== Homo sapiens UCKL1 Uridine-cytidine kinase-like 1 (entries 1 to 151 of 303) ==

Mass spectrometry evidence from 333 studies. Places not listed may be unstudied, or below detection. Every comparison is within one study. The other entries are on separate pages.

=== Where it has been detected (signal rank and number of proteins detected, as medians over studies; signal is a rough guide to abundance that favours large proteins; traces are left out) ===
Flp-In 293 cells | rank 2200 of 7700 (1 study)
endothelial colony forming cells | rank 2400 of 8300 (1 study)
colon cancer cells | rank 2100 of 6100 (1 study)
hESC-derived organoids | rank 2400 of 7200 (1 study)
melanoma cells | rank 2400 of 7400 (1 study)
cardiac endothelial cells | rank 2700 of 8400 (1 study)
lymphoma cell lines | rank 2800 of 9100 (1 study)
pancreatic neuroendocrine neoplasm | rank 2400 of 7000 (1 study)
lung endothelial cells | rank 2800 of 8500 (1 study)
prostate cancer cells | rank 3000 of 9600 (1 study)
pheochromocytoma cells | rank 1800 of 3600 (1 study)
blood outgrowth endothelial cells | rank 2800 of 8300 (1 study)
CD8+ T cells | rank 1700 of 2900 (1 study)
liver endothelial cells | rank 2900 of 8400 (1 study)
HFFF-TERT fibroblasts (Homo sapiens with Human betaherpesvirus 5) | rank 2800 of 7800 (1 study)
IMR-90 cells | rank 2800 of 7500 (1 study)
aortic endothelial cells | rank 3000 of 8600 (1 study)
GSC456 glioblastoma stem cells | rank 2700 of 7000 (1 study)
kidney endothelial cells | rank 3000 of 8500 (1 study)
MAST109 cells | rank 3100 of 8700 (1 study)
brain endothelial cells | rank 3100 of 8500 (1 study)
trophectoderm-like cells | rank 3100 of 8600 (1 study)
PC-3 cells | rank 2900 of 7500 (5 studies, 2600 to 3900)
glioma stem cells | rank 3100 of 8500 (2 studies, 2400 to 3800)
HCCLM3 cells | rank 2600 of 5800 (1 study)
LNCaP AI cells | rank 2800 of 6700 (1 study)
pancreatic stellate cells | rank 2200 of 4200 (1 study)
nasal mucosa | rank 2200 of 4000 (1 study)
SCaBER cells | rank 2500 of 5400 (1 study)
KM12C cells | rank 2900 of 6800 (1 study)
1321N1 cells | rank 3700 of 11000 (1 study)
skin fibroblasts | rank 3100 of 7300 (2 studies, 1800 to 4400)
NCI-H660 cells | rank 3500 of 9500 (1 study)
urothelial cells | rank 3100 of 7500 (1 study)
anterior lens capsule | rank 2700 of 5500 (1 study)
Mast97 cells | rank 3400 of 8700 (1 study)
cancer cell lines | rank 3100 of 7300 (1 study)
SaOS-2 cells | rank 2700 of 5400 (2 studies, 2300 to 3100)
K029A cells | rank 3000 of 6600 (1 study)
HFFF2 cells (Homo sapiens with Human betaherpesvirus 5) | rank 3100 of 6800 (1 study)
LM2 cells | rank 3200 of 7400 (1 study)
MDA-MB-468 cells | rank 3500 of 8800 (2 studies, 3300 to 3700)
urothelial cells (Homo sapiens with BK polyomavirus) | rank 3200 of 7500 (1 study)
RKO cells | rank 3000 of 6500 (2 studies, 1900 to 4100)
MOLT-4 cells | rank 2800 of 5600 (2 studies, 2400 to 3300)
hippocampus | rank 2700 of 5300 (1 study)
Merkel cell carcinoma xenograft tumor (Homo sapiens with Mus musculus) | rank 3900 of 11000 (1 study)
renal proximal tubular epithelial cells | rank 3300 of 7500 (1 study)
sperm | rank 3200 of 6800 (2 studies, 2500 to 3800)
BLM cells | rank 3400 of 7700 (1 study)
medulloblastoma | rank 3500 of 8200 (1 study)
SW1463 cells | rank 3600 of 8600 (1 study)
SNU-423 cells | rank 3200 of 6600 (1 study)
fibroblasts (Homo sapiens with Murine respirovirus) | rank 3400 of 7300 (1 study)
fibroblasts | rank 3400 of 7300 (1 study)
medulloblastoma tumor | rank 3600 of 8300 (1 study)
A375 cells | rank 3500 of 8000 (5 studies, 3200 to 4400)
telencephalic organoids | rank 3000 of 5900 (1 study)
KCNR cells | rank 3700 of 8700 (1 study)
NCI-H1568 cells | rank 3400 of 7200 (1 study)
renal proximal tubular epithelial cells (Homo sapiens with BK polyomavirus) | rank 3500 of 7500 (1 study)
cultured adipocytes | rank 3100 of 6000 (1 study)
HAP1 cells | rank 3400 of 7100 (9 studies, middle half 2400 to 4000)
THP-1 macrophages (Homo sapiens with Vaccinia virus) | rank 3400 of 7200 (1 study)
VCaP cells | rank 3400 of 7100 (1 study)
THP-1 macrophages | rank 3200 of 6300 (2 studies, 2900 to 3600)
Hep3B2.1-7 cells | rank 3300 of 6600 (1 study)
HL-60 cells | rank 3100 of 5600 (2 studies, 3000 to 3100)
Hs 578T cells | rank 3000 of 5500 (1 study)
PSN1 cells | rank 3900 of 8900 (1 study)
LX-2 cells | rank 3500 of 7300 (2 studies, 2800 to 4200)
D283 Med cells | rank 4000 of 9600 (1 study)
granulosa cells | rank 3100 of 5700 (1 study)
HCT116 cells | rank 3500 of 7200 (11 studies, middle half 2900 to 4000)
prefrontal cortex | rank 3900 of 8500 (1 study)
HCT-15 cells | rank 3100 of 5400 (1 study)
MDA-MB-231 cells | rank 3400 of 6400 (14 studies, middle half 2800 to 3900)
U1 cells (Homo sapiens with Human immunodeficiency virus 1) | rank 3400 of 6400 (1 study)
U937 cells | rank 3500 of 6800 (2 studies, 3400 to 3600)
iPSC-derived retinal pigment epithelium | rank 3700 of 7600 (1 study)
glioblastoma cells | rank 4000 of 8700 (2 studies, 2900 to 5100)
kidney tubular epithelial cells | rank 4100 of 9200 (1 study)
embryonic stem cells | rank 3900 of 8100 (4 studies, 3700 to 6300)
Ramos cells | rank 3500 of 6700 (2 studies, 3200 to 3900)
induced neurons | rank 3800 of 7600 (3 studies, 3600 to 4100)
22Rv1 cells | rank 3600 of 7000 (2 studies)
CA1 region of hippocampus | rank 3200 of 5300 (1 study)
Jurkat cells | rank 3800 of 7500 (9 studies, middle half 3400 to 3900)
GAMG cells | rank 3700 of 7000 (2 studies, 3600 to 3700)
dentate gyrus | rank 3100 of 4900 (1 study)
SK-MEL-28 cells | rank 4600 of 11000 (1 study)
MRC-5 cells | rank 3400 of 5900 (1 study)
organotypic epidermis | rank 3600 of 6700 (1 study)
BT-549 cells | rank 3700 of 7000 (3 studies, 3300 to 4500)
pancreatic cancer cells | rank 3700 of 7000 (2 studies, 3400 to 4100)
H1299 cells | rank 3900 of 7500 (2 studies, 3400 to 4400)
OECM-1 cells | rank 3700 of 6700 (1 study)
colorectal tumor | rank 4500 of 10000 (1 study)
Flp-In T-REx 293 cells | rank 4100 of 8300 (1 study)
SK-MEL-147 cells | rank 4000 of 8000 (1 study)
HMy2.C1R cells | rank 4000 of 7700 (1 study)
HaCaT cells (Homo sapiens with Human alphaherpesvirus 1) | rank 3400 of 5800 (1 study)
Ishikawa cells | rank 3700 of 6800 (1 study)
MFM223 and MDA-MB-231 cells | rank 3800 of 6900 (1 study)
cultured breast cell line | rank 3800 of 6900 (1 study)
NCI-H1975 cells | rank 4000 of 7900 (1 study)
BT-474 cells | rank 3500 of 5800 (4 studies, 3100 to 4400)
right atrium | rank 3300 of 5300 (1 study)
pancreatic islets | rank 3500 of 5800 (2 studies, 3100 to 3900)
THP-1 cells | rank 3600 of 6100 (2 studies)
HepG2 cells | rank 4000 of 7800 (9 studies, middle half 3700 to 4400)
HFFF-TERT fibroblasts | rank 3800 of 6900 (2 studies, 2300 to 5300)
SH-SY5Y cells | rank 4300 of 8700 (7 studies, 3800 to 5800)
NCI-H2030 cells | rank 3600 of 6200 (1 study)
MRC-5 cells (Homo sapiens with Simian adenovirus Y25 with Severe acute respiratory syndrome coronavirus 2) | rank 3500 of 5900 (1 study)
HEK293T cells | rank 3900 of 7200 (18 studies, middle half 3800 to 4100)
exocrine pancreas | rank 3500 of 5800 (2 studies, 3100 to 4000)
MEG-01 cells | rank 4000 of 7400 (1 study)
colorectal cancer organoids | rank 3700 of 6400 (1 study)
HFFF-TERT fibroblasts (Homo sapiens with Vaccinia virus) | rank 3900 of 6900 (2 studies, 2400 to 5300)
mesenchymal stem cells | rank 4100 of 7500 (1 study)
LPS141 cells | rank 4300 of 8200 (1 study)
OV81.2 cells | rank 4000 of 7200 (1 study)
PANC-1 cells | rank 4200 of 7800 (3 studies, 4000 to 5300)
T cells | rank 3400 of 5100 (3 studies, 2800 to 3600)
lung | rank 4700 of 9800 (2 studies, 4500 to 4800)
MD55A3 cells | rank 4200 of 7700 (1 study)
KYSE-270 cells | rank 4300 of 8300 (1 study)
SUM159PT cells | rank 4000 of 6800 (2 studies, 3700 to 4200)
left atrium | rank 3500 of 5300 (1 study)
OCI-Ly1 cells | rank 4300 of 7900 (1 study)
HUVEC | rank 4500 of 8500 (3 studies, 3300 to 5000)
iPSC-derived neurons | rank 4400 of 8200 (2 studies, 4100 to 4700)
TEX cells | rank 4000 of 6800 (1 study)
MCF7 cells | rank 4100 of 7200 (9 studies, middle half 4000 to 4400)
MDA-MB-231-LM2 cells | rank 3600 of 5600 (1 study)
BE(2)-C cells | rank 4200 of 7400 (1 study)
iPSC-derived dopaminergic neurons | rank 4600 of 8800 (1 study)
Caco-2 cells (Homo sapiens with Severe acute respiratory syndrome coronavirus 2) | rank 4200 of 7400 (1 study)
LNCaP cells | rank 3900 of 6400 (4 studies, 3600 to 4000)
left ventricle | rank 3800 of 6100 (2 studies, 3400 to 4300)
SW480 cells | rank 4400 of 8200 (4 studies, 3000 to 5500)
RC-K8 cells | rank 4400 of 7800 (1 study)
SW620 cells | rank 4100 of 6800 (3 studies, 3100 to 4200)
JeKo-1 cells | rank 3700 of 5500 (1 study)
OVCAR-3 cells | rank 4600 of 8700 (2 studies, 4200 to 5000)
skin organoid epidermis | rank 4200 of 7100 (1 study)
HT-1080 cells | rank 4600 of 8500 (2 studies, 4300 to 5000)
HMC3 cells | rank 4500 of 8200 (1 study)
HFFF2 cells | rank 4100 of 6700 (1 study)
COR-L24 cells | rank 4600 of 8500 (1 study)